Proteins detected in untreated Burkholderia sp. strain SRS-25 cells isolated from uranium-contaminated soil

Burkholderia sp. SRS-25 is a uranium-tolerant soil bacterium isolated from a former nuclear weapons production site, and its genome places it closest to Burkholderia lata. These cells were grown for one day in a minimal medium with a little yeast extract and no added uranium, as the untreated reference for a uranium exposure experiment. Whole-cell lysates were analysed by label-free shotgun mass spectrometry.

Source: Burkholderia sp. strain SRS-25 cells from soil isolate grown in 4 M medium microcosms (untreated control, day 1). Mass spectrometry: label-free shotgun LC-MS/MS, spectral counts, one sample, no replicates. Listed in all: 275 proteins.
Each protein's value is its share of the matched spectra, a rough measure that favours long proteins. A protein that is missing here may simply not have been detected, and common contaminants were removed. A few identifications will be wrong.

Rank,Gene name,Protein id,Description,Amount (%)
1,groEL2,Q39J12,Chaperonin GroEL 2,9.3
2,tuf1,EFTU_BURCA,Elongation factor Tu,8
3,atpD,Q39KX6,ATP synthase subunit beta,3.2
4,hupA,I1WEI8,DNA-binding protein HU-alpha,3
5,atpA,A0K2Y1,ATP synthase subunit alpha,2.9
6,mdh,A0AZ43,Malate dehydrogenase,2.1
7,tig,Q39FE7,Trigger factor,1.8
8,rpsE,Q39KF0,Small ribosomal subunit protein uS5,1.6
9,fusA2,EFG2_BURCA,Elongation factor G 2,1.4
10,rplD,Q39KG6,Large ribosomal subunit protein uL4,1.4
11,rpsG,Q39KH1,Small ribosomal subunit protein uS7,1.4
12,rpsC,B1YRD6,Small ribosomal subunit protein uS3,1.4
13,dnaK,B4EDZ2,Chaperone protein DnaK,1.3
14,sucC,Q0BC71,Succinate--CoA ligase [ADP-forming] subunit beta,1.3
15,rplB,B1YRD3,Large ribosomal subunit protein uL2,1.3
16,rpoA,RPOA_BURCA,DNA-directed RNA polymerase subunit alpha,1.2
17,rplA,B4E5A9,Large ribosomal subunit protein uL1,1.1
18,rpsB,B1YS74,Small ribosomal subunit protein uS2,1.1
19,rplC,A0K3M5,Large ribosomal subunit protein uL3,1
20,tsf,B1YS73,Elongation factor Ts,0.98
21,eno,A0K8N1,Enolase,0.97
22,rpsI,A4JBK5,Small ribosomal subunit protein uS9,0.91
23,rpsH,Q39KF3,Small ribosomal subunit protein uS8,0.89
24,rplF,B1YRP4,Large ribosomal subunit protein uL6,0.88
25,rpsD,Q0BJ21,Small ribosomal subunit protein uS4,0.85
26,surA,Q39D35,Chaperone SurA,0.8
27,hfq,B4EAW4,RNA-binding protein Hfq,0.78
28,ilvC,Q39ED2,Ketol-acid reductoisomerase (NADP(+)),0.74
29,rplO,A0K3P4,Large ribosomal subunit protein uL15,0.73
30,rplE,RL5_BURCA,50S ribosomal protein L5,0.73
31,katG,Q39JF1,Catalase-peroxidase,0.72
32,groEL,Q9ZFE0,Chaperonin GroEL,0.71
33,rplQ,A9ADM0,Large ribosomal subunit protein bL17,0.71
34,rplI,Q39FK1,Large ribosomal subunit protein bL9,0.71
35,rplL,A4JAN1,Large ribosomal subunit protein bL12,0.69
36,rplJ,RL10_BURCC,50S ribosomal protein L10,0.69
37,atpF,B1YQL0,ATP synthase subunit b,0.68
38,rplK,B1YRB8,Large ribosomal subunit protein uL11,0.68
39,atpH,Q39KX9,ATP synthase subunit delta,0.65
40,rpsP,Q39ID6,Small ribosomal subunit protein bS16,0.63
41,rpsR,A0K7Z6,Small ribosomal subunit protein bS18,0.61
42,rpmB,B1YV94,Large ribosomal subunit protein bL28,0.61
43,rplN,B4E5D0,Large ribosomal subunit protein uL14,0.61
44,argG,A0AYH4,Argininosuccinate synthase,0.58
45,glpK,GLPK_BURCA,Glycerol kinase,0.58
46,rplS,B1YV60,Large ribosomal subunit protein bL19,0.56
47,rplM,B4EET6,Large ribosomal subunit protein uL13,0.55
48,atpC,B1YQL5,ATP synthase epsilon chain,0.55
49,nuoD,B1YTQ4,NADH-quinone oxidoreductase subunit D,0.54
50,rpmE2,Q39FN8,Large ribosomal subunit protein bL31B,0.53
51,rpsU3,Q3JKA9,Small ribosomal subunit protein bS21C,0.5
52,rplW,A0K3M7,Large ribosomal subunit protein uL23,0.5
53,rplV,A3MRV9,Large ribosomal subunit protein uL22,0.5
54,pepA,Q39DS5,Probable cytosol aminopeptidase,0.5
55,ribH,A0K5D2,"6,7-dimethyl-8-ribityllumazine synthase",0.49
56,pnp,A0K927,Polyribonucleotide nucleotidyltransferase,0.49
57,pgi,Q39FF4,Glucose-6-phosphate isomerase,0.48
58,tolB,Q39J78,Tol-Pal system protein TolB,0.48
59,tal,Q39E45,Transaldolase,0.46
60,rpsK,B1YRQ3,Small ribosomal subunit protein uS11,0.45
61,rpsO,B4E5M7,Small ribosomal subunit protein uS15,0.45
62,rplY,Q39CT9,Large ribosomal subunit protein bL25,0.45
63,rpsJ,B1YRC9,Small ribosomal subunit protein uS10,0.45
64,rplP,RL16_BURCA,50S ribosomal protein L16,0.44
65,clpP,Q39FE8,ATP-dependent Clp protease proteolytic subunit,0.42
66,glyA3,Q39J72,Serine hydroxymethyltransferase 3,0.42
67,rplR,A0K3P1,Large ribosomal subunit protein uL18,0.4
68,purA1,Q39FS0,Adenylosuccinate synthetase 1,0.39
69,ndk,A0K7T9,Nucleoside diphosphate kinase,0.37
70,rpsN,Q39KF4,Small ribosomal subunit protein uS14,0.36
71,rplX,B4E5D1,Large ribosomal subunit protein uL24,0.35
72,rpsQ,Q39KF8,Small ribosomal subunit protein uS17,0.35
73,atpG,Q0BJL6,ATP synthase gamma chain,0.35
74,adk,Q39DJ3,Adenylate kinase,0.34
75,clpX,Q39FE9,ATP-dependent Clp protease ATP-binding subunit ClpX,0.34
76,aspS,B1YWF2,Aspartate--tRNA(Asp/Asn) ligase,0.33
77,dsbA,Q9RHV8,Thiol:disulfide interchange protein DsbA,0.32
78,rpsS,A1V899,Small ribosomal subunit protein uS19,0.32
79,metK,B4E800,S-adenosylmethionine synthase,0.31
80,leuB,Q393X4,3-isopropylmalate dehydrogenase,0.31
81,purM,B4EDH7,Phosphoribosylformylglycinamidine cyclo-ligase,0.31
82,obg,Q39JU7,GTPase Obg,0.3
83,frr,B1YS71,Ribosome-recycling factor,0.3
84,ahcY,A2S6W2,Adenosylhomocysteinase,0.3
85,purH,PUR9_BURCA,Bifunctional purine biosynthesis protein PurH,0.3
86,rpsL,A3P0B8,Small ribosomal subunit protein uS12,0.29
87,hslU,Q39BY0,ATP-dependent protease ATPase subunit HslU,0.29
88,dapD,DAPD_BURCA,"2,3,4,5-tetrahydropyridine-2,6-dicarboxylate N-succinyltransferase",0.29
89,argH,Q39DW2,Argininosuccinate lyase,0.27
90,guaA,A0K8B3,GMP synthase [glutamine-hydrolyzing],0.26
91,lysS,A0K8P2,Lysine--tRNA ligase,0.26
92,fusA1,EFG1_BURCA,Elongation factor G 1,0.26
93,rpmA,A0K4A9,Large ribosomal subunit protein bL27,0.25
94,rpmG,RL33_BURCC,50S ribosomal protein L33,0.24
95,infB,Q39H30,Translation initiation factor IF-2,0.24
96,hisS,B1YR43,Histidine--tRNA ligase,0.24
97,rpmI,Q63TM4,Large ribosomal subunit protein bL35,0.24
98,gatA,A0KBH9,Glutamyl-tRNA(Gln) amidotransferase subunit A,0.23
99,tyrS,Q39JJ6,Tyrosine--tRNA ligase,0.23
100,Bcen2424_6131,A0KCF0,NAD(P)H dehydrogenase (quinone),0.23
101,rpmF,B1YVK9,Large ribosomal subunit protein bL32,0.23
102,rpoB,Q39KH5,DNA-directed RNA polymerase subunit beta,0.22
103,prs,Q63XL8,Ribose-phosphate pyrophosphokinase,0.21
104,efp,Q39I66,Elongation factor P,0.21
105,cpo,P25026,Non-heme chloroperoxidase,0.21
106,pyrH,Q39F45,Uridylate kinase,0.2
107,Bcen2424_0069,A0K2U6,Putative glutamate--cysteine ligase 2,0.2
108,leuA,LEU1_BURCC,2-isopropylmalate synthase,0.2
109,lpxB,Q39F56,Lipid-A-disaccharide synthase,0.19
110,fabV,Q39B48,Enoyl-[acyl-carrier-protein] reductase [NADH],0.18
111,argJ,Q39JW0,Arginine biosynthesis bifunctional protein ArgJ,0.18
112,acsA,Q39EK2,Acetyl-coenzyme A synthetase,0.18
113,mscL,B4EC31,Large-conductance mechanosensitive channel,0.18
114,htpG,Q0BD34,Chaperone protein HtpG,0.18
115,fabH,FABH_BURCA,3-oxoacyl-[acyl-carrier-protein] synthase 3,0.18
116,fbp,B4EB94,"Fructose-1,6-bisphosphatase class 1",0.18
117,secB,Q39CN9,Protein-export protein SecB,0.17
118,rpsM,Q39KE4,Small ribosomal subunit protein uS13,0.17
119,rpsU1,Q3JY47,Small ribosomal subunit protein bS21A,0.17
120,cheB1,CHEB1_BURCA,Chemotaxis response regulator protein-glutamate methylesterase 1,0.17
121,acpP,A0K5U9,Acyl carrier protein,0.17
122,gatB,Q39BW4,Aspartyl/glutamyl-tRNA(Asn/Gln) amidotransferase subunit B,0.17
123,nuoC,A4JGC8,NADH-quinone oxidoreductase subunit C,0.17
124,rpsT,B1YVE4,Small ribosomal subunit protein bS20,0.16
125,pheS,B4E7I9,Phenylalanine--tRNA ligase alpha subunit,0.16
126,murC,A0K487,UDP-N-acetylmuramate--L-alanine ligase,0.16
127,argF,Q39DI7,Ornithine carbamoyltransferase,0.15
128,coaD,A0KAN0,Phosphopantetheine adenylyltransferase,0.15
129,hisA,Q39K86,1-(5-phosphoribosyl)-5-[(5-phosphoribosylamino)methylideneamino] imidazole-4-carboxamide isomerase,0.15
130,BamMC406_2474,B1YVE8,Nucleotide-binding protein BamMC406_2474,0.15
131,hisB,Q39K89,Imidazoleglycerol-phosphate dehydratase,0.15
132,leuD,B1Z1N2,3-isopropylmalate dehydratase small subunit,0.15
133,purT,Q39E61,Formate-dependent phosphoribosylglycinamide formyltransferase,0.14
134,gltX,B4ECR7,Glutamate--tRNA ligase,0.14
135,glmM,A0K6C4,Phosphoglucosamine mutase,0.14
136,hldD,B4EB34,ADP-L-glycero-D-manno-heptose-6-epimerase,0.14
137,rpmC,B1YRN7,Large ribosomal subunit protein uL29,0.14
138,yidC,Q39BQ2,Membrane protein insertase YidC,0.14
139,hisZ,Q39FR9,ATP phosphoribosyltransferase regulatory subunit,0.13
140,accA,A4JFC8,Acetyl-coenzyme A carboxylase carboxyl transferase subunit alpha,0.13
141,hemL,A9AEU0,"Glutamate-1-semialdehyde 2,1-aminomutase",0.13
142,pyrG,Q39EV7,CTP synthase,0.12
143,psd,Q39ED3,Phosphatidylserine decarboxylase proenzyme,0.12
144,atpA1,A3NF42,ATP synthase subunit alpha 1,0.12
145,aroC,B4E7H2,Chorismate synthase,0.12
146,Bcep18194_A3258,Q39L06,Putative pterin-4-alpha-carbinolamine dehydratase,0.12
147,ilvD2,Q39DS9,Dihydroxy-acid dehydratase 2,0.12
148,argB,B4E7Y8,Acetylglutamate kinase,0.12
149,htpX,Q39BU7,Protease HtpX homolog,0.12
150,BMA10247_1533,A3MLE3,Probable Fe(2+)-trafficking protein,0.12
151,gpmA,Q0BBK5,"2,3-bisphosphoglycerate-dependent phosphoglycerate mutase",0.12
152,trpA,B4EFK2,Tryptophan synthase alpha chain,0.11
153,rplT,A0K6V3,Large ribosomal subunit protein bL20,0.11
154,aroA,A0K5M1,3-phosphoshikimate 1-carboxyvinyltransferase,0.11
155,hisE,B1YRW3,Phosphoribosyl-ATP pyrophosphatase,0.11
156,metN1,Q39IE7,Methionine import ATP-binding protein MetN 1,0.11
157,recA,Q39D93,Protein RecA,0.11
158,alaS,Q39HB7,Alanine--tRNA ligase,0.11
159,pyrB,A0K543,Aspartate carbamoyltransferase catalytic subunit,0.1
160,ugpC,Q39KB9,sn-glycerol-3-phosphate import ATP-binding protein UgpC,0.1
161,accD,B4EFK3,Acetyl-coenzyme A carboxylase carboxyl transferase subunit beta,0.1
162,grpE,A0K4S6,Protein GrpE,0.1
163,hemE,B4EEZ3,Uroporphyrinogen decarboxylase,0.1
164,ilvA,P53607,L-threonine dehydratase biosynthetic IlvA,0.095
165,lpxD,A0K8D3,UDP-3-O-acylglucosamine N-acyltransferase,0.095
166,kdsA,A9AGW1,2-dehydro-3-deoxyphosphooctonate aldolase,0.095
167,ubiE,A4JHS6,Ubiquinone/menaquinone biosynthesis C-methyltransferase UbiE,0.089
168,argS,Q39CG0,Arginine--tRNA ligase,0.089
169,hisD,Q39K91,Histidinol dehydrogenase,0.089
170,secA,B1YST3,Protein translocase subunit SecA,0.089
171,hmgA,B4ECX5,"Homogentisate 1,2-dioxygenase",0.083
172,upp,Q39EA2,Uracil phosphoribosyltransferase,0.083
173,rpoZ,A0K5H6,DNA-directed RNA polymerase subunit omega,0.083
174,rplU,A1V0P3,Large ribosomal subunit protein bL21,0.083
175,fabZ,Q39F54,3-hydroxyacyl-[acyl-carrier-protein] dehydratase FabZ,0.077
176,rpmH,A4JJ49,Large ribosomal subunit protein bL34,0.077
177,prfB,B4EDB1,Peptide chain release factor 2,0.077
178,proS,Q39JU3,Proline--tRNA ligase,0.077
179,hisH,Q39K87,Imidazole glycerol phosphate synthase subunit HisH,0.077
180,glmU,Q39C92,Bifunctional protein GlmU,0.071
181,serS,B1YUL5,Serine--tRNA ligase,0.071
182,proA,A4JBI4,Gamma-glutamyl phosphate reductase,0.071
183,minE,A0K5G1,Cell division topological specificity factor,0.071
184,trpC,Q0BIM8,Indole-3-glycerol phosphate synthase,0.071
185,pdxH,Q39DH2,Pyridoxine/pyridoxamine 5'-phosphate oxidase,0.071
186,infA,Q2SU48,Translation initiation factor IF-1,0.065
187,cmk,Q39IG0,Cytidylate kinase,0.065
188,astB,B1YW20,N-succinylarginine dihydrolase,0.065
189,rimP,B1YP34,Ribosome maturation factor RimP,0.059
190,ispE,B4EAR4,4-diphosphocytidyl-2-C-methyl-D-erythritol kinase,0.059
191,nusB,B1YUJ1,Transcription antitermination protein NusB,0.059
192,folD,B1YT42,Bifunctional protein FolD,0.059
193,ispG,B4EAW9,4-hydroxy-3-methylbut-2-en-1-yl diphosphate synthase (flavodoxin),0.059
194,hisC1,Q39K90,Histidinol-phosphate aminotransferase 1,0.059
195,erpA,B1YTD3,Putative iron-sulfur cluster insertion protein ErpA,0.053
196,groEL1,Q0BHT1,Chaperonin GroEL 1,0.053
197,prmA,Q39JS9,Ribosomal protein L11 methyltransferase,0.053
198,gcvT,A4JA71,Aminomethyltransferase,0.053
199,rbfA,B4E7L2,Ribosome-binding factor A,0.053
200,ppc,A4JGV5,Phosphoenolpyruvate carboxylase,0.053
201,pdxJ,Q39I70,Pyridoxine 5'-phosphate synthase,0.053
202,glk,GLK_BURCA,Bifunctional protein glk,0.053
203,nadK,Q39JD3,NAD kinase,0.053
204,serC,A0K5L8,Phosphoserine aminotransferase,0.053
205,ispF,Q39FB9,"2-C-methyl-D-erythritol 2,4-cyclodiphosphate synthase",0.048
206,mraZ,Q0BIL0,Transcriptional regulator MraZ,0.048
207,ihfB,B4EB39,Integration host factor subunit beta,0.048
208,katG1,KATG1_BURCA,Catalase-peroxidase 1,0.048
209,hprK,A9AEZ6,HPr kinase/phosphorylase,0.048
210,dnaJ,Q39JC7,Chaperone protein DnaJ,0.048
211,hisG,Q39K92,ATP phosphoribosyltransferase,0.048
212,bamB,Q63UT0,Outer membrane protein assembly factor BamB,0.048
213,pyrD,Q0BFR0,Dihydroorotate dehydrogenase (quinone),0.048
214,BceJ2315_57450,B4EHF8,UPF0145 protein BceJ2315_57450,0.048
215,cysS2,Q39EY8,Cysteine--tRNA ligase 2,0.048
216,rpiA,B4E852,Ribose-5-phosphate isomerase A,0.048
217,tdh,B1YXP0,L-threonine 3-dehydrogenase,0.042
218,rsmH,A0K478,Ribosomal RNA small subunit methyltransferase H,0.042
219,ppnP,B1YX25,Pyrimidine/purine nucleoside phosphorylase,0.042
220,nuoB1,A2S458,NADH-quinone oxidoreductase subunit B 1,0.042
221,ilvD1,Q394V3,Dihydroxy-acid dehydratase 1,0.042
222,thrS,Q39H55,Threonine--tRNA ligase,0.042
223,panB2,Q39JC5,3-methyl-2-oxobutanoate hydroxymethyltransferase 2,0.042
224,dxr,A9AIM0,1-deoxy-D-xylulose 5-phosphate reductoisomerase,0.042
225,murD,Q39JX2,UDP-N-acetylmuramoylalanine--D-glutamate ligase,0.042
226,proB,B4E5W9,Glutamate 5-kinase,0.036
227,murG,A9AI96,UDP-N-acetylglucosamine--N-acetylmuramyl-(pentapeptide) pyrophosphoryl-undecaprenol N-acetylglucosamine transferase,0.036
228,Bcep18194_A3962,Q39J05,UPF0301 protein Bcep18194_A3962,0.036
229,rlmD,A0K7U1,23S rRNA (uracil(1939)-C(5))-methyltransferase RlmD,0.036
230,msrB,Q39FG2,Peptide methionine sulfoxide reductase MsrB,0.036
231,engB,B1YRR0,Probable GTP-binding protein EngB,0.036
232,dxs,Q0BAL8,1-deoxy-D-xylulose-5-phosphate synthase,0.036
233,cca,A0KBA2,Multifunctional CCA protein,0.036
234,trpD,B4E7A8,Anthranilate phosphoribosyltransferase,0.03
235,Bcep1808_2900,A4JHY8,Nucleotide-binding protein Bcep1808_2900,0.03
236,ubiD,Q39IR6,3-octaprenyl-4-hydroxybenzoate carboxy-lyase,0.03
237,lepA,Q39I75,Elongation factor 4,0.03
238,D3KVM6,D3KVM6,"2-hydroxy-1,4-benzoquinone reductase",0.03
239,gatC,A4JIT1,Aspartyl/glutamyl-tRNA(Asn/Gln) amidotransferase subunit C,0.03
240,cyaY,Q39KC9,Iron-sulfur cluster assembly protein CyaY,0.03
241,rimO,B1YR17,Ribosomal protein uS12 methylthiotransferase RimO,0.03
242,groES,Q9ZFE1,Co-chaperonin GroES,0.03
243,dapB,A0K4H7,4-hydroxy-tetrahydrodipicolinate reductase,0.03
244,dapE,B1YSH9,Succinyl-diaminopimelate desuccinylase,0.03
245,rph,Q39IL4,Ribonuclease PH,0.03
246,panD,A0K9L6,Aspartate 1-decarboxylase,0.03
247,mnmE,Q39BQ4,tRNA modification GTPase MnmE,0.03
248,minC,Q39IN2,Probable septum site-determining protein MinC,0.03
249,ihfA,Q63TM8,Integration host factor subunit alpha,0.03
250,der,B1YR40,GTPase Der,0.03
251,hisC2,Q39CT7,Histidinol-phosphate aminotransferase 2,0.03
252,coq7,Q39JY0,3-demethoxyubiquinol 3-hydroxylase,0.024
253,alr,A3MKW5,Alanine racemase,0.024
254,rsmA,A0KAD1,Ribosomal RNA small subunit methyltransferase A,0.024
255,pstB,Q39HM4,Phosphate import ATP-binding protein PstB,0.024
256,metXS,B1YPU9,Homoserine O-succinyltransferase,0.024
257,dut,Q39DM5,Deoxyuridine 5'-triphosphate nucleotidohydrolase,0.024
258,astD,A0K608,N-succinylglutamate 5-semialdehyde dehydrogenase,0.024
259,anmK,A0K4K8,Anhydro-N-acetylmuramic acid kinase,0.024
260,panC,Q39DU9,Pantothenate synthetase,0.024
261,rbsA1,A0K718,Ribose import ATP-binding protein RbsA 1,0.024
262,cheB3,Q39KQ1,Protein-glutamate methylesterase/protein-glutamine glutaminase 3,0.024
263,pncB,PNCB_BURCA,Nicotinate phosphoribosyltransferase,0.018
264,mgsA,Q39EA4,Methylglyoxal synthase,0.018
265,kup,B1YR31,Probable potassium transport system protein Kup,0.018
266,metG,A9AHJ8,Methionine--tRNA ligase,0.018
267,smc,Q3JR19,Chromosome partition protein Smc,0.018
268,BamMC406_1905,B1YS58,Putative phosphoenolpyruvate synthase regulatory protein,0.018
269,lptD,Q39D34,LPS-assembly protein LptD,0.018
270,nadE,B1Z0R0,NH(3)-dependent NAD(+) synthetase,0.018
271,tmk,Q39FH9,Thymidylate kinase,0.018
272,hrcA,A9AGC4,Heat-inducible transcription repressor HrcA,0.018
273,hemH,Q39JD2,Ferrochelatase,0.018
274,def1,A0A0H3KB98,Peptide deformylase 1,0.018
275,tatA,Q39K80,Sec-independent protein translocase protein TatA,0.018

The chaperonin GroEL 2 and elongation factor Tu lead the list, followed by ATP synthase subunits, the DNA-binding protein HU and many ribosomal proteins, as expected for actively growing bacteria. Peptides were matched to a public database of related Burkholderia species rather than to this strain's own genome, so protein names refer to homologues in species such as B. lata and B. cenocepacia.